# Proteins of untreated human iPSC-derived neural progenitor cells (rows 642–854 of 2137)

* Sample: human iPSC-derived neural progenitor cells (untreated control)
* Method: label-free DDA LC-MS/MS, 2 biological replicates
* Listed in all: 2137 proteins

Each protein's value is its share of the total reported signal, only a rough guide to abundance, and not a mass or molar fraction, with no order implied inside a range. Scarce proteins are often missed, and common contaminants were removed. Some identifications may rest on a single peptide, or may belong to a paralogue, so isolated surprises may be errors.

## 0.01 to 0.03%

| id | protein |
| --- | --- |
| A0A0A1HAN9 | H.sapiens ras-related Hrab5 protein |
| A0A3R5W301 | UBA2/WTIP fusion protein |
| A8K228 | cDNA FLJ77874, highly similar to Homo sapiens glycine C-acetyltransferase (2-amino-3-ketobutyrate coenzyme A ligase), mRNA |
| A8K329 | cDNA FLJ76656, highly similar to Homo sapiens scaffold attachment factor B (SAFB), mRNA |
| A8K3C5 | cDNA FLJ77715, highly similar to Homo sapiens cisplatin resistance-associated overexpressed protein(LUC7A), mRNA |
| A8K4V6 | cDNA FLJ76394, highly similar to Homo sapiens CGI-121 protein (CGI-121), mRNA |
| A8K548 | Modulator of non-genomic activity of estrogen receptor |
| A8K813 | cDNA FLJ77763, highly similar to Homo sapiens prolactin regulatory element binding (PREB), mRNA |
| A8K9J6 | CD276 antigen |
| AAG1 | Aging-associated protein 1 |
| ABHD14A-ACY1 | N-acyl-L-amino-acid amidohydrolase |
| ACIN1 | Apoptotic chromatin condensation inducer in the nucleus |
| AGK | Acylglycerol kinase, mitochondrial |
| AIMP1 | Aminoacyl tRNA synthase complex-interacting multifunctional protein 1 |
| ARHGAP17 | Rho GTPase-activating protein 17 |
| ARMC10 | Armadillo repeat-containing protein 10 |
| ASAH1 | N-acylsphingosine amidohydrolase (Acid ceramidase) 1, isoform CRA_c |
| ATP6V1E1 | V-type proton ATPase subunit E 1 |
| B2R5M9 | Procollagen-lysine 5-dioxygenase |
| B2R6K4 | cDNA, FLJ92996, highly similar to Homo sapiens guanine nucleotide binding protein (G protein), beta polypeptide 1 (GNB1), mRNA |
| B2R7L2 | Annexin |
| B2R7P6 | cDNA, FLJ93543, highly similar to Homo sapiens phosphotidylinositol transfer protein, beta (PITPNB),mRNA |
| B2R8G6 | Peptidylprolyl isomerase |
| B3KMB1 | Structural maintenance of chromosomes protein |
| B3KMX6 | cDNA FLJ12864 fis, clone NT2RP2003604, highly similar to Alpha-catulin |
| B3KNU0 | cDNA FLJ30470 fis, clone BRAWH1000040, highly similar to Rap1 GTPase-GDP dissociation stimulator 1 |
| B3KTJ9 | cDNA FLJ38393 fis, clone FEBRA2007212 |
| B3KTT0 | cDNA FLJ38675 fis, clone IMR322000243, highly similar to Nucleoporin Nup43 |
| B3KUJ5 | Histone deacetylase |
| B3KUQ5 | Thioredoxin-disulfide reductase |
| B3KY60 | cDNA FLJ16777 fis, clone BRHIP2029567, highly similar to Cell division cycle 5-like protein |
| B4DDC7 | cDNA FLJ52249, highly similar to U1 small nuclear ribonucleoprotein A |
| B4DFP1 | cDNA FLJ51818, highly similar to Phosphoglucomutase-1 |
| B4DGH4 | cDNA FLJ59879, highly similar to Acyl-CoA dehydrogenase family member 9, mitochondrial |
| B4DHC4 | cDNA FLJ51843, highly similar to 14-3-3 protein gamma |
| B4DHW9 | 4'-phosphopantetheine phosphatase |
| B4DKI2 | cDNA FLJ60282, highly similar to Sorbitol dehydrogenase |
| B4DPW9 | cDNA FLJ51929, highly similar to Plastin-3 |
| B4DPZ5 | cDNA FLJ53495, highly similar to Polymerase I and transcript release factor |
| B4DWV5 | GrpE protein homolog |
| B4DX69 | cDNA FLJ55158, highly similar to Thioredoxin, mitochondrial |
| B4E1E2 | Hepatocyte growth factor-regulated tyrosine kinase substrate |
| B7Z7G9 | Glucosylceramidase |
| BOP1 | Ribosome biogenesis protein BOP1 |
| C9orf19 | Chromosome 9 open reading frame 19, isoform CRA_a |
| CADM1 | CADM1 protein |
| CAPNS1 | Calcium-activated neutral proteinase small subunit |
| CDC37 | Hsp90 chaperone protein kinase-targeting subunit |
| CHD4 | DNA helicase |
| CPSF1 | Cleavage and polyadenylation specific factor 1, 160kDa, isoform CRA_a |
| CTBP1 | C-terminal-binding protein 1 |
| DHPS | Deoxyhypusine synthase |
| DHRS7 | Dehydrogenase/reductase SDR family member 7 |
| DKFZp686G04235 | NADPH--cytochrome P450 reductase |
| DKFZp686M088 | Calcium-transporting ATPase |
| DKFZp781K0743 | AP complex subunit beta |
| DNM1L | Dynamin-1-like protein |
| DNMBP | Dynamin-binding protein |
| DNPEP | Aspartyl aminopeptidase |
| DST | Dystonin |
| EEF1E1-BLOC1S5 | EEF1E1-BLOC1S5 readthrough (NMD candidate) |
| EIF3C | Eukaryotic translation initiation factor 3 subunit C |
| EIF3F | Eukaryotic translation initiation factor 3 subunit F |
| EIF5B | Eukaryotic translation initiation factor 5B |
| ERBB2IP | ERBB2IP protein |
| F8W031 | DUF3456 domain-containing protein |
| GCS1 | Glucosidase I |
| GEMIN5 | GEMIN5 protein |
| GIT1 | ARF GTPase-activating protein GIT1 |
| GNPDA1 | Glucosamine-6-phosphate isomerase |
| GTPBP1 | GTP-binding protein 1 |
| HEL-S-100 | Epididymis secretory protein Li 100 |
| HK2 | Hexokinase |
| HPRT1 | Hypoxanthine phosphoribosyltransferase |
| ILVBL | 2-hydroxyacyl-CoA lyase 2 |
| IST1 | IST1 homolog |
| KLC1 | Kinesin light chain |
| LRRFIP2 | Leucine rich repeat (In FLII) interacting protein 2, isoform CRA_b |
| MACROD1 | ADP-ribose glycohydrolase MACROD1 |
| MAP2K1 | Dual-specificity mitogen-activated protein kinase kinase 1 |
| MFF | Mitochondrial fission factor |
| MICOS13 | MICOS complex subunit MIC13 |
| MYG1 | MYG1 exonuclease |
| NAP1L4 | Nucleosome assembly protein 1-like 4 |
| NDUFA5 | Complex I subunit B13 |
| NRCAM | Neuronal cell adhesion molecule |
| NUDT5 | ADP-sugar pyrophosphatase |
| NUP133 | Nucleoporin 133kDa, isoform CRA_a |
| PAPSS1 | 3'-phosphoadenosine-5'-phosphosulfate synthase |
| PDCD11 | Programmed cell death 11, isoform CRA_a |
| PHB2 | Prohibitin |
| PIN1 | Peptidyl-prolyl cis-trans isomerase |
| PITPNA | Phosphatidylinositol transfer protein alpha isoform |
| POLR2H | DNA-directed RNA polymerases I, II, and III subunit RPABC3 |
| PPIG | Peptidyl-prolyl cis-trans isomerase |
| PPIH | Peptidyl-prolyl cis-trans isomerase |
| PPP1R12A | Protein phosphatase 1 regulatory subunit |
| ProteinCenter:sp_canonical[103] | Q14966 Zinc finger protein 638 |
| ProteinCenter:sp_canonical[105] | Q9UDR5 Alpha-aminoadipic semialdehyde synthase, mitochondrial |
| ProteinCenter:sp_canonical[107] | P11498 Pyruvate carboxylase, mitochondrial |
| ProteinCenter:sp_canonical[113] | P11388 DNA topoisomerase 2-alpha |
| ProteinCenter:sp_canonical[125] | Q7KZ85 Transcription elongation factor SPT6 |
| ProteinCenter:sp_canonical[126] | O14531 Dihydropyrimidinase-related protein 4 |
| ProteinCenter:sp_canonical[145] | P07741 Adenine phosphoribosyltransferase |
| ProteinCenter:sp_canonical[146] | O43237 Cytoplasmic dynein 1 light intermediate chain 2 |
| ProteinCenter:sp_canonical[149] | Q96A33 PAT complex subunit CCDC47 |
| ProteinCenter:sp_canonical[151] | Q9UL42 Paraneoplastic antigen Ma2 |
| ProteinCenter:sp_canonical[152] | P43246 DNA mismatch repair protein Msh2 |
| ProteinCenter:sp_canonical[156] | P04181 Ornithine aminotransferase, mitochondrial |
| ProteinCenter:sp_canonical[157] | P16152 Carbonyl reductase |
| ProteinCenter:sp_canonical[160] | Q6P2I3 Fumarylacetoacetate hydrolase domain-containing protein 2B |
| ProteinCenter:sp_canonical[166] | Q12789 General transcription factor 3C polypeptide 1 |
| ProteinCenter:sp_canonical[177] | P08397 Porphobilinogen deaminase |
| ProteinCenter:sp_canonical[181] | Q96T76 MMS19 nucleotide excision repair protein homolog |
| ProteinCenter:sp_canonical[193] | P19623 Spermidine synthase |
| ProteinCenter:sp_canonical[194] | P43490 Nicotinamide phosphoribosyltransferase |
| ProteinCenter:sp_canonical[198] | Q2TAY7 WD40 repeat-containing protein SMU1 |
| ProteinCenter:sp_canonical[200] | P35249 Replication factor C subunit 4 |
| ProteinCenter:sp_canonical[204] | Q9BXK5 Bcl-2-like protein 13 |
| ProteinCenter:sp_canonical[217] | P30154 Serine/threonine-protein phosphatase 2A 65 kDa regulatory subunit A beta isoform |
| ProteinCenter:sp_canonical[223] | O95782 AP-2 complex subunit alpha-1 |
| ProteinCenter:sp_canonical[224] | P55795 Heterogeneous nuclear ribonucleoprotein H2 |
| ProteinCenter:sp_canonical[248] | Q9Y2A7 Nck-associated protein 1 |
| ProteinCenter:sp_canonical[253] | O43143 ATP-dependent RNA helicase DHX15 |
| ProteinCenter:sp_canonical[269] | P11182 Lipoamide acyltransferase component of branched-chain alpha-keto acid dehydrogenase complex, mitochondrial |
| ProteinCenter:sp_canonical[273] | P49720 Proteasome subunit beta type-3 |
| ProteinCenter:sp_canonical[279] | Q9BXW7 Haloacid dehalogenase-like hydrolase domain-containing 5 |
| ProteinCenter:sp_canonical[285] | Q5JRA6 Transport and Golgi organization protein 1 homolog |
| ProteinCenter:sp_canonical[292] | Q6UN15 Pre-mRNA 3'-end-processing factor FIP1 |
| ProteinCenter:sp_canonical[310] | O00425 Insulin-like growth factor 2 mRNA-binding protein 3 |
| ProteinCenter:sp_canonical[315] |  |
| ProteinCenter:sp_canonical[319] | Q14651 Plastin-1 |
| ProteinCenter:sp_canonical[329] | O60888 Protein CutA |
| ProteinCenter:sp_canonical[331] | P31942 Heterogeneous nuclear ribonucleoprotein H3 |
| ProteinCenter:sp_canonical[334] | P49711 Transcriptional repressor CTCF |
| ProteinCenter:sp_canonical[354] | O95865 N(G),N(G)-dimethylarginine dimethylaminohydrolase 2 |
| ProteinCenter:sp_canonical[355] | Q9NUJ1 Palmitoyl-protein thioesterase ABHD10, mitochondrial |
| ProteinCenter:sp_canonical[358] | Q5TFE4 5'-nucleotidase domain-containing protein 1 |
| ProteinCenter:sp_canonical[361] | Q9Y512 Sorting and assembly machinery component 50 homolog |
| ProteinCenter:sp_canonical[362] | Q16698 2,4-dienoyl-CoA reductase [(3E)-enoyl-CoA-producing], mitochondrial |
| ProteinCenter:sp_canonical[369] | Q15061 WD repeat-containing protein 43 |
| ProteinCenter:sp_canonical[371] | Q9UN70 Protocadherin gamma-C3 |
| ProteinCenter:sp_canonical[392] | P16930 Fumarylacetoacetase |
| ProteinCenter:sp_canonical[405] | Q9BVJ6 U3 small nucleolar RNA-associated protein 14 homolog A |
| ProteinCenter:sp_canonical[454] | Q9BTY7 Protein HGH1 homolog |
| ProteinCenter:sp_canonical[455] | P62266 40S ribosomal protein S23 |
| ProteinCenter:sp_canonical[461] | Q8NI22 Multiple coagulation factor deficiency protein 2 |
| ProteinCenter:sp_canonical[467] | O43847 Nardilysin |
| ProteinCenter:sp_canonical[470] | Q9NX55 Huntingtin-interacting protein K |
| ProteinCenter:sp_canonical[479] | Q92520 Protein FAM3C |
| ProteinCenter:sp_canonical[488] | Q9UHV9 Prefoldin subunit 2 |
| ProteinCenter:sp_canonical[509] | Q9Y221 60S ribosome subunit biogenesis protein NIP7 homolog |
| ProteinCenter:sp_canonical[510] | P61964 WD repeat-containing protein 5 |
| ProteinCenter:sp_canonical[518] | Q8WVY7 Ubiquitin-like domain-containing CTD phosphatase 1 |
| ProteinCenter:sp_canonical[520] | Q9UFN0 Protein NipSnap homolog 3A |
| ProteinCenter:sp_canonical[527] | P14174 Macrophage migration inhibitory factor |
| ProteinCenter:sp_canonical[56] | A0AVT1 Ubiquitin-like modifier-activating enzyme 6 |
| ProteinCenter:sp_canonical[57] | P35606 Coatomer subunit beta' |
| ProteinCenter:sp_canonical[580] | P42025 Beta-centractin |
| ProteinCenter:sp_canonical[584] | P61586 Transforming protein RhoA |
| ProteinCenter:sp_canonical[585] | P50570 Dynamin-2 |
| ProteinCenter:sp_canonical[594] | Q9GZL7 Ribosome biogenesis protein WDR12 |
| ProteinCenter:sp_canonical[598] | Q6UW78 Ubiquinol-cytochrome-c reductase complex assembly factor 3 |
| ProteinCenter:sp_canonical[602] | Q8IV08 5'-3' exonuclease PLD3 |
| ProteinCenter:sp_canonical[612] | P30049 ATP synthase subunit delta, mitochondrial |
| ProteinCenter:sp_canonical[633] | Q9Y3B4 Splicing factor 3B subunit 6 |
| ProteinCenter:sp_canonical[64] | P35580 Myosin-10 |
| ProteinCenter:sp_canonical[684] | Q96KA5 Lipid scramblase CLPTM1L |
| ProteinCenter:sp_canonical[76] | Q14764 Major vault protein |
| ProteinCenter:sp_canonical[77] | P54886 Delta-1-pyrroline-5-carboxylate synthase |
| PSME1 | PSME1 protein |
| PSME3 | Proteasome (Prosome, macropain) activator subunit 3 (PA28 gamma Ki), isoform CRA_a |
| PWP1 | PWP1 homolog (S. cerevisiae) |
| PXN | Paxillin |
| Q56VW8 | Serine/threonine-protein phosphatase 2A 55 kDa regulatory subunit B |
| Q59GM2 | Calpain catalytic domain-containing protein |
| Q5RLJ0 | RNA transcription, translation and transport factor protein |
| Q6ZVI6 | NADH-cytochrome b5 reductase |
| RAVER1 | Ribonucleoprotein PTB-binding 1 |
| RCC2 | RCC2 protein |
| RDX | Radixin |
| RMDN3 | Regulator of microtubule dynamics protein 3 |
| RPL8 | 60S ribosomal protein L8 |
| RPLP1 | RPLP1 protein |
| RRBP1 | p180/ribosome receptor |
| RUVBL2 | RuvB-like helicase |
| SAR1B | GTP-binding protein SAR1b |
| SEPT9 | Septin 9, isoform CRA_a |
| SF3B2 | Splicing factor 3B subunit 2 |
| SKP1 | S-phase kinase-associated protein 1 |
| SLC25A5 | SLC25A5 protein |
| SMC3 | Structural maintenance of chromosomes protein |
| SRSF3 | Serine/arginine-rich-splicing factor 3 |
| SSBP1 | Single-stranded DNA-binding protein, mitochondrial |
| STMN1 | Stathmin |
| STRN3 | Striatin-3 |
| SURF1 | SURF1-like protein |
| TBCD | Tubulin-specific chaperone D |
| TCERG1 | Transcription elongation regulator 1 |
| THOC1 | THO complex subunit 1 |
| TKFC | ATP-dependent dihydroxyacetone kinase |
| TMX3 | TMX3 protein |
| TOP2B | DNA topoisomerase 2 |
| TRIP10 | Cdc42-interacting protein 4 |
| TXNDC17 | Thioredoxin domain-containing protein 17 |
| U2AF2 | U2 snRNP auxiliary factor large subunit |
| U2SURP | U2 snRNP-associated SURP motif-containing protein |
| UNR | NRAS-related protein |
| UPF1 | Regulator of nonsense transcripts 1 |
| USP14 | Ubiquitin carboxyl-terminal hydrolase |
| VBP1 | von Hippel-Lindau binding protein 1, isoform CRA_b |
| XPNPEP1 | Xaa-Pro aminopeptidase 1 |
| ZNF207 | BUB3-interacting and GLEBS motif-containing protein ZNF207 |